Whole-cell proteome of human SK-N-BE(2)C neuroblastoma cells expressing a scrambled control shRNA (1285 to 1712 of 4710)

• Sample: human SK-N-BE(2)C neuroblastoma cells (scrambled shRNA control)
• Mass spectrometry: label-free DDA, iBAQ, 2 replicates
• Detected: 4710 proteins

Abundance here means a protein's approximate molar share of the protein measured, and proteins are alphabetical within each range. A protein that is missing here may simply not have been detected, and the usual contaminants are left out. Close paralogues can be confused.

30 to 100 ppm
gene,name
AARSD1,Alanyl-tRNA editing protein Aarsd1
ABCB1,ATP-dependent translocase ABCB1
ABCF2,ATP-binding cassette sub-family F member 2
ACACA,Acetyl-CoA carboxylase 1
ACIN1,Apoptotic chromatin condensation inducer in the nucleus
ACSL1,Long-chain-fatty-acid--CoA ligase 1
ADK,Adenosine kinase
AHCYL1,S-adenosylhomocysteine hydrolase-like protein 1
AK6,Adenylate kinase isoenzyme 6
AKAP12,A-kinase anchor protein 12
AKR1C3,Aldo-keto reductase family 1 member C3
ANXA5,Annexin A5
AP2A1,AP-2 complex subunit alpha-1
ARF6,ADP-ribosylation factor 6
ARL1,ADP-ribosylation factor-like protein 1
ARL2,ADP-ribosylation factor-like protein 2
ARL8A,ADP-ribosylation factor-like protein 8A
ARPC1B,Actin-related protein 2/3 complex subunit 1B
ARPC3,Actin-related protein 2/3 complex subunit 3
ARPC5,Actin-related protein 2/3 complex subunit 5
ARRB1,Beta-arrestin-1
ATP6V0D1,V-type proton ATPase subunit d 1
ATP6V1C1,V-type proton ATPase subunit C 1
ATP6V1F,V-type proton ATPase subunit F
ATP6V1H,V-type proton ATPase subunit H
ATXN2L,Ataxin-2-like protein
BAG2,BAG family molecular chaperone regulator 2
BAZ1B,Tyrosine-protein kinase BAZ1B
BCAP31,B-cell receptor-associated protein 31
BLMH,Bleomycin hydrolase
C11orf54,Ester hydrolase C11orf54
C12orf57,Protein C10
C5orf24,UPF0461 protein C5orf24
C6orf120,UPF0669 protein C6orf120
CADM1,Cell adhesion molecule 1
CAMK4,Calcium/calmodulin-dependent protein kinase type IV
CAPN2,Calpain-2 catalytic subunit
CAPNS1,Calpain small subunit 1
CARM1,Histone-arginine methyltransferase CARM1
CCDC86,Coiled-coil domain-containing protein 86
CD320,CD320 antigen
CD63,CD63 antigen
CDC5L,Cell division cycle 5-like protein
CDK6,Cyclin-dependent kinase 6
CDO1,Cysteine dioxygenase type 1
CEBPZ,CCAAT/enhancer-binding protein zeta
CHERP,Calcium homeostasis endoplasmic reticulum protein
CHGB,Secretogranin-1
CHMP2A,Charged multivesicular body protein 2a
CHMP4B,Charged multivesicular body protein 4b
CHMP5,Charged multivesicular body protein 5
CHRAC1,Chromatin accessibility complex protein 1
CISD2,CDGSH iron-sulfur domain-containing protein 2
CKAP4,Cytoskeleton-associated protein 4
CLINT1,Clathrin interactor 1
CMC2,COX assembly mitochondrial protein 2 homolog
CMSS1,Protein CMSS1
CNPY3,Protein canopy homolog 3
CNTN1,Contactin-1
COA6,Cytochrome c oxidase assembly factor 6 homolog
COASY,Bifunctional coenzyme A synthase
COLEC11,Collectin-11
COLGALT1,Procollagen galactosyltransferase 1
CORO1B,Coronin-1B
COX7C,"Cytochrome c oxidase subunit 7C, mitochondrial"
CTBP1,C-terminal-binding protein 1
CTBP2,C-terminal-binding protein 2
CTNNA1,Catenin alpha-1
CTNNBL1,Beta-catenin-like protein 1
CTSC,Dipeptidyl peptidase 1
CYC1,"Cytochrome c1, heme protein, mitochondrial"
DARS2,"Aspartate--tRNA ligase, mitochondrial"
DCAF7,DDB1- and CUL4-associated factor 7
DCTN1,Dynactin subunit 1
DCTN5,Dynactin subunit 5
DCUN1D5,DCN1-like protein 5
DCXR,L-xylulose reductase
DDX23,Probable ATP-dependent RNA helicase DDX23
DDX27,Probable ATP-dependent RNA helicase DDX27
DDX56,Probable ATP-dependent RNA helicase DDX56
DENR,Density-regulated protein
DHFR,Dihydrofolate reductase
DIABLO,Diablo IAP-binding mitochondrial protein
DIMT1,Dimethyladenosine transferase
DLK1,Protein delta homolog 1
DNAAF5,Dynein axonemal assembly factor 5
DNAJB1,DnaJ homolog subfamily B member 1
DNAJC19,Mitochondrial import inner membrane translocase subunit TIM14
DNM2,Dynamin-2
DPH5,Diphthine methyl ester synthase
DPM1,Dolichol-phosphate mannosyltransferase subunit 1
DR1,Protein Dr1
DRG1,Developmentally-regulated GTP-binding protein 1
DTD1,D-aminoacyl-tRNA deacylase 1
DUSP3,Dual specificity protein phosphatase 3
DYNC1I2,Cytoplasmic dynein 1 intermediate chain 2
DYNLT1,Dynein light chain Tctex-type 1
EDC4,Enhancer of mRNA-decapping protein 4
EIF2B3,Translation initiation factor eIF2B subunit gamma
EIF2B4,Translation initiation factor eIF2B subunit delta
EIF2B5,Translation initiation factor eIF2B subunit epsilon
EIF4A2,Eukaryotic initiation factor 4A-II
EIF4E,Eukaryotic translation initiation factor 4E
EIF4E2,Eukaryotic translation initiation factor 4E type 2
EIF4G2,Eukaryotic translation initiation factor 4 gamma 2
ELOVL5,Very long chain fatty acid elongase 5
EMC2,ER membrane protein complex subunit 2
ENOPH1,Enolase-phosphatase E1
ERGIC1,Endoplasmic reticulum-Golgi intermediate compartment protein 1
ERLIN2,Erlin-2
ESYT1,Extended synaptotagmin-1
EXOSC1,Exosome complex component CSL4
EXOSC2,Exosome complex component RRP4
EXOSC4,Exosome complex component RRP41
EXOSC5,Exosome complex component RRP46
FAF2,FAS-associated factor 2
FAHD1,"Oxaloacetate tautomerase FAHD1, mitochondrial"
FAM50A,Protein FAM50A
FBLL1,RNA 2'-O-methyltransferase FBLL1
FKBP8,Peptidyl-prolyl cis-trans isomerase FKBP8
FTSJ3,pre-rRNA 2'-O-ribose RNA methyltransferase FTSJ3
GABARAPL2,Gamma-aminobutyric acid receptor-associated protein-like 2
GADD45GIP1,Large ribosomal subunit protein mL64
GALNT2,Polypeptide N-acetylgalactosaminyltransferase 2
GDAP1L1,Ganglioside-induced differentiation-associated protein 1-like 1
GET4,Golgi to ER traffic protein 4 homolog
GLOD4,Glyoxalase domain-containing protein 4
GLRX,Glutaredoxin-1
GNG12,Guanine nucleotide-binding protein G(I)/G(S)/G(O) subunit gamma-12
GNS,N-acetylglucosamine-6-sulfatase
GOLT1B,Vesicle transport protein GOT1B
GPX1,Glutathione peroxidase 1
GRWD1,Glutamate-rich WD repeat-containing protein 1
GSR,"Glutathione reductase, mitochondrial"
GSTM2,Glutathione S-transferase Mu 2
GTF3C2,General transcription factor 3C polypeptide 2
GYG1,Glycogenin-1
HAGH,"Hydroxyacylglutathione hydrolase, mitochondrial"
HAT1,Histone acetyltransferase type B catalytic subunit
HCCS,Holocytochrome c-type synthase
HIBADH,"3-hydroxyisobutyrate dehydrogenase, mitochondrial"
HINT2,Adenosine 5'-monophosphoramidase HINT2
HNRNPUL1,Heterogeneous nuclear ribonucleoprotein U-like protein 1
HSD17B11,Estradiol 17-beta-dehydrogenase 11
HSD17B4,Peroxisomal multifunctional enzyme type 2
IDH3G,"Isocitrate dehydrogenase [NAD] subunit gamma, mitochondrial"
IGF2,Insulin-like growth factor 2
IK,Protein Red
ILKAP,Integrin-linked kinase-associated serine/threonine phosphatase 2C
IMP3,U3 small nucleolar ribonucleoprotein protein IMP3
IMPA1,Inositol monophosphatase 1
IQGAP1,Ras GTPase-activating-like protein IQGAP1
ISOC2,Isochorismatase domain-containing protein 2
ITGB1,Integrin beta-1
KIF2A,Kinesin-like protein KIF2A
KPNA4,Importin subunit alpha-3
LAMB1,Laminin subunit beta-1
LAMC1,Laminin subunit gamma-1
LAMP5,Lysosome-associated membrane glycoprotein 5
LAMTOR2,Ragulator complex protein LAMTOR2
LAMTOR3,Ragulator complex protein LAMTOR3
LAMTOR4,Ragulator complex protein LAMTOR4
LASP1,LIM and SH3 domain protein 1
LGALS3BP,Galectin-3-binding protein
LIMA1,LIM domain and actin-binding protein 1
LRPAP1,Alpha-2-macroglobulin receptor-associated protein
LRRC47,Leucine-rich repeat-containing protein 47
LSM1,U6 snRNA-associated Sm-like protein LSm1
LSM5,U6 snRNA-associated Sm-like protein LSm5
LYAR,Cell growth-regulating nucleolar protein
LZIC,Protein LZIC
M6PR,Cation-dependent mannose-6-phosphate receptor
MACROH2A2,Core histone macro-H2A.2
MAD2L1,Mitotic spindle assembly checkpoint protein MAD2A
MAP2,Microtubule-associated protein 2
MAP2K2,Dual specificity mitogen-activated protein kinase kinase 2
MAP4,Microtubule-associated protein 4
MAPK1,Mitogen-activated protein kinase 1
MAPRE2,Microtubule-associated protein RP/EB family member 2
MAPRE3,Microtubule-associated protein RP/EB family member 3
MAT2B,Methionine adenosyltransferase 2 subunit beta
MBD3,Methyl-CpG-binding domain protein 3
ME2,"NAD-dependent malic enzyme, mitochondrial"
MEA1,Male-enhanced antigen 1
METAP1,Methionine aminopeptidase 1
MMGT1,ER membrane protein complex subunit 5
MRPL14,Large ribosomal subunit protein uL14m
MRPL16,Large ribosomal subunit protein uL16m
MRPL17,Large ribosomal subunit protein bL17m
MRPL2,Large ribosomal subunit protein uL2m
MRPL22,Large ribosomal subunit protein uL22m
MRPL23,Large ribosomal subunit protein uL23m
MRPL24,Large ribosomal subunit protein uL24m
MRPL3,Large ribosomal subunit protein uL3m
MRPL37,Large ribosomal subunit protein mL37
MRPL38,Large ribosomal subunit protein mL38
MRPL39,Large ribosomal subunit protein mL39
MRPL4,Large ribosomal subunit protein uL4m
MRPL44,Large ribosomal subunit protein mL44
MRPL45,Large ribosomal subunit protein mL45
MRPL46,Large ribosomal subunit protein mL46
MRPL47,Large ribosomal subunit protein uL29m
MRPL49,Large ribosomal subunit protein mL49
MRPL50,Large ribosomal subunit protein mL50
MRPL51,Large ribosomal subunit protein mL51
MRPL53,Large ribosomal subunit protein mL53
MRPL55,Large ribosomal subunit protein mL55
MRPL57,Large ribosomal subunit protein mL63
MRPL58,Large ribosomal subunit protein mL62
MRPS11,Small ribosomal subunit protein uS11m
MRPS21,Small ribosomal subunit protein bS21m
MRPS22,Small ribosomal subunit protein mS22
MRPS25,Small ribosomal subunit protein mS25
MRPS34,Small ribosomal subunit protein mS34
MSH2,DNA mismatch repair protein Msh2
MSMO1,Methylsterol monooxygenase 1
MTA1,Metastasis-associated protein MTA1
MTHFD2,"Bifunctional methylenetetrahydrofolate dehydrogenase/cyclohydrolase, mitochondrial"
MTREX,Exosome RNA helicase MTR4
NAA15,"N-alpha-acetyltransferase 15, NatA auxiliary subunit"
NAA20,N-alpha-acetyltransferase 20
NAE1,NEDD8-activating enzyme E1 regulatory subunit
NCBP2,Nuclear cap-binding protein subunit 2
NCLN,BOS complex subunit NCLN
NCOA5,Nuclear receptor coactivator 5
NDRG3,Protein NDRG3
NDUFA10,"NADH dehydrogenase [ubiquinone] 1 alpha subcomplex subunit 10, mitochondrial"
NDUFA9,"NADH dehydrogenase [ubiquinone] 1 alpha subcomplex subunit 9, mitochondrial"
NDUFS4,"NADH dehydrogenase [ubiquinone] iron-sulfur protein 4, mitochondrial"
NDUFS7,"NADH dehydrogenase [ubiquinone] iron-sulfur protein 7, mitochondrial"
NDUFS8,"NADH dehydrogenase [ubiquinone] iron-sulfur protein 8, mitochondrial"
NIF3L1,NIF3-like protein 1
NLE1,Notchless protein homolog 1
NME3,Nucleoside diphosphate kinase 3
NOL6,Nucleolar protein 6
NOSIP,Nitric oxide synthase-interacting protein
NRCAM,Neuronal cell adhesion molecule
NSDHL,"Sterol-4-alpha-carboxylate 3-dehydrogenase, decarboxylating"
NSFL1C,NSFL1 cofactor p47
NSG2,Neuronal vesicle trafficking-associated protein 2
NT5DC2,5'-nucleotidase domain-containing protein 2
NUBP2,Cytosolic Fe-S cluster assembly factor NUBP2
NUDCD1,NudC domain-containing protein 1
NUDT11,Diphosphoinositol polyphosphate phosphohydrolase 3-beta
NUP133,Nuclear pore complex protein Nup133
NUP155,Nuclear pore complex protein Nup155
NUP35,Nucleoporin NUP35
NUP43,Nucleoporin Nup43
NUP50,Nuclear pore complex protein Nup50
OCIAD1,OCIA domain-containing protein 1
OGDH,2-oxoglutarate dehydrogenase complex component E1
OGT,UDP-N-acetylglucosamine--peptide N-acetylglucosaminyltransferase 110 kDa subunit
OPA1,"Dynamin-like GTPase OPA1, mitochondrial"
PACSIN2,Protein kinase C and casein kinase substrate in neurons protein 2
PBDC1,Protein PBDC1
PC,"Pyruvate carboxylase, mitochondrial"
PCBP3,Poly(rC)-binding protein 3
PCK2,"Phosphoenolpyruvate carboxykinase [GTP], mitochondrial"
PDCD11,Protein RRP5 homolog
PDCD4,Programmed cell death protein 4
PDCD6IP,Programmed cell death 6-interacting protein
PDE6D,"Retinal rod rhodopsin-sensitive cGMP 3',5'-cyclic phosphodiesterase subunit delta"
PDLIM5,PDZ and LIM domain protein 5
PDXP,Chronophin
PEA15,Astrocytic phosphoprotein PEA-15
PLAA,Phospholipase A-2-activating protein
PLOD1,"Procollagen-lysine,2-oxoglutarate 5-dioxygenase 1"
PLS3,Plastin-3
PNN,Pinin
POFUT1,GDP-fucose protein O-fucosyltransferase 1
POLD2,DNA polymerase delta subunit 2
POLDIP3,Polymerase delta-interacting protein 3
POLE3,DNA polymerase epsilon subunit 3
POLR1C,DNA-directed RNA polymerases I and III subunit RPAC1
POP1,Ribonucleases P/MRP protein subunit POP1
PPAN,Suppressor of SWI4 1 homolog
PPID,Peptidyl-prolyl cis-trans isomerase D
PPP1CB,Serine/threonine-protein phosphatase PP1-beta catalytic subunit
PPP1R2/PPP1R2B,Protein phosphatase inhibitor 2
PPP2R5D,Serine/threonine-protein phosphatase 2A 56 kDa regulatory subunit delta isoform
PPP4C,Serine/threonine-protein phosphatase 4 catalytic subunit
PPP5C,Serine/threonine-protein phosphatase 5
PPP6C,Serine/threonine-protein phosphatase 6 catalytic subunit
PRAF2,PRA1 family protein 2
PRKAR2A,cAMP-dependent protein kinase type II-alpha regulatory subunit
PRPF40A,Pre-mRNA-processing factor 40 homolog A
PRPF6,Pre-mRNA-processing factor 6
PRPS2,Ribose-phosphate pyrophosphokinase 2
PRPSAP1,Phosphoribosyl pyrophosphate synthase-associated protein 1
PRRC1,Protein PRRC1
PRXL2A,Peroxiredoxin-like 2A
PSMD5,26S proteasome non-ATPase regulatory subunit 5
PSME2,Proteasome activator complex subunit 2
PSMG1,Proteasome assembly chaperone 1
PSMG2,Proteasome assembly chaperone 2
PSMG3,Proteasome assembly chaperone 3
PSMG4,Proteasome assembly chaperone 4
PSPH,Phosphoserine phosphatase
PTGES2,Prostaglandin E synthase 2
PTPN1,Tyrosine-protein phosphatase non-receptor type 1
PTTG1IP,Pituitary tumor-transforming gene 1 protein-interacting protein
PUM3,Pumilio homolog 3
PUS7,Pseudouridylate synthase 7 homolog
PWP1,Periodic tryptophan protein 1 homolog
PWP2,Periodic tryptophan protein 2 homolog
PYGB,"Glycogen phosphorylase, brain form"
QKI,KH domain-containing RNA-binding protein QKI
QTRT1,Queuine tRNA-ribosyltransferase catalytic subunit 1
RAB18,Ras-related protein Rab-18
RAB35,Ras-related protein Rab-35
RAB3A,Ras-related protein Rab-3A
RAB3C,Ras-related protein Rab-3C
RAD21,Double-strand-break repair protein rad21 homolog
RAP1GDS1,Rap1 GTPase-GDP dissociation stimulator 1
RBFOX2/RBFOX1,RNA binding protein fox-1 homolog 2
RBM12,RNA-binding protein 12
RBM25,RNA-binding protein 25
RCN1,Reticulocalbin-1
REEP5,Receptor expression-enhancing protein 5
REXO2,"Oligoribonuclease, mitochondrial"
RFC3,Replication factor C subunit 3
RFC4,Replication factor C subunit 4
RNF2,E3 ubiquitin-protein ligase RING2
RNF7,RING-box protein 2
RNPEP,Aminopeptidase B
RPE/RPEL1,Ribulose-phosphate 3-epimerase
RPL22L1,Ribosomal protein eL22-like
RRP15,RRP15-like protein
RTCA,RNA 3'-terminal phosphate cyclase
RTN4,Reticulon-4
SAMM50,Sorting and assembly machinery component 50 homolog
SAP18,Histone deacetylase complex subunit SAP18
SART1,U4/U6.U5 tri-snRNP-associated protein 1
SART3,"Spliceosome associated factor 3, U4/U6 recycling protein"
SBDS,Ribosome maturation protein SBDS
SEC23A,Protein transport protein Sec23A
SEC23B,Protein transport protein Sec23B
SEC24C,Protein transport protein Sec24C
SEC31A,Protein transport protein Sec31A
SEC63,Translocation protein SEC63 homolog
SEH1L,Nucleoporin SEH1
SERPINB6,Serpin B6
SF3A2,Splicing factor 3A subunit 2
SFXN3,Sideroflexin-3
SH3GLB1,Endophilin-B1
SLC16A1,Monocarboxylate transporter 1
SLC25A11,Mitochondrial 2-oxoglutarate/malate carrier protein
SLC25A4,ADP/ATP translocase 1
SLC2A1,"Solute carrier family 2, facilitated glucose transporter member 1"
SLC7A5,Large neutral amino acids transporter small subunit 1
SMARCA4,SWI/SNF-related matrix-associated actin-dependent regulator of chromatin subfamily A member 4
SMARCC1,SWI/SNF complex subunit SMARCC1
SMC2,Structural maintenance of chromosomes protein 2
SNRNP200,U5 small nuclear ribonucleoprotein 200 kDa helicase
SNX1,Sorting nexin-1
SNX27,Sorting nexin-27
SNX5,Sorting nexin-5
SNX6,Sorting nexin-6
SPTAN1,"Spectrin alpha chain, non-erythrocytic 1"
SREK1,Splicing regulatory glutamine/lysine-rich protein 1
SRP19,Signal recognition particle 19 kDa protein
SRP54,Signal recognition particle subunit SRP54
SRPK1,SRSF protein kinase 1
SRRM2,Serine/arginine repetitive matrix protein 2
STAT1,Signal transducer and activator of transcription 1-alpha/beta
STAT3,Signal transducer and activator of transcription 3
STAU1,Double-stranded RNA-binding protein Staufen homolog 1
STRA6,Receptor for retinol uptake STRA6
STUB1,E3 ubiquitin-protein ligase CHIP
STX12,Syntaxin-12
STXBP1,Syntaxin-binding protein 1
SUCLG1,"Succinate--CoA ligase [ADP/GDP-forming] subunit alpha, mitochondrial"
SUPT4H1,Transcription elongation factor SPT4
SYT1,Synaptotagmin-1
TBL1XR1,F-box-like/WD repeat-containing protein TBL1XR1
TBRG4,FAST kinase domain-containing protein 4
TCERG1,Transcription elongation regulator 1
TFCP2,Alpha-globin transcription factor CP2
THOC3,THO complex subunit 3
THOP1,Thimet oligopeptidase
TIAL1,Nucleolysin TIAR
TIMM17A,Mitochondrial import inner membrane translocase subunit Tim17-A
TIMM44,Mitochondrial import inner membrane translocase subunit TIM44
TIPRL,TIP41-like protein
TMA16,Translation machinery-associated protein 16
TMED7,Transmembrane emp24 domain-containing protein 7
TMED9,Transmembrane emp24 domain-containing protein 9
TOR1AIP1,Torsin-1A-interacting protein 1
TPM1,Tropomyosin alpha-1 chain
TPM2,Tropomyosin beta chain
TPP2,Tripeptidyl-peptidase 2
TPPP3,Tubulin polymerization-promoting protein family member 3
TRAPPC3,Trafficking protein particle complex subunit 3
TRIR,Telomerase RNA component interacting RNase
TSEN15,tRNA-splicing endonuclease subunit Sen15
TSPAN7,Tetraspanin-7
TSR2,Pre-rRNA-processing protein TSR2 homolog
TUBG1/TUBG2,Tubulin gamma-1 chain
TWF1,Twinfilin-1
UBA3,NEDD8-activating enzyme E1 catalytic subunit
UBA5,Ubiquitin-like modifier-activating enzyme 5
UBE2V1,Ubiquitin-conjugating enzyme E2 variant 1
UBL5,Ubiquitin-like protein 5
UBLCP1,Ubiquitin-like domain-containing CTD phosphatase 1
UBQLN2,Ubiquilin-2
UBQLN4,Ubiquilin-4
UBTF,Nucleolar transcription factor 1
UCHL3,Ubiquitin carboxyl-terminal hydrolase isozyme L3
UFD1,Ubiquitin recognition factor in ER-associated degradation protein 1
UGDH,UDP-glucose 6-dehydrogenase
UQCRQ,Cytochrome b-c1 complex subunit 8
USO1,General vesicular transport factor p115
USP10,Ubiquitin carboxyl-terminal hydrolase 10
UTP15,U3 small nucleolar RNA-associated protein 15 homolog
UTP18,U3 small nucleolar RNA-associated protein 18 homolog
VPS26A,Vacuolar protein sorting-associated protein 26A
VPS28,Vacuolar protein sorting-associated protein 28 homolog
WBP11,WW domain-binding protein 11
WDR3,WD repeat-containing protein 3
WDR43,WD repeat-containing protein 43
WDR75,WD repeat-containing protein 75
WDR82,WD repeat-containing protein 82
XPO7,Exportin-7
XPOT,Exportin-T
YKT6,Synaptobrevin homolog YKT6
YTHDF2,YTH domain-containing family protein 2
ZC3HAV1,Zinc finger CCCH-type antiviral protein 1
ZNF207,BUB3-interacting and GLEBS motif-containing protein ZNF207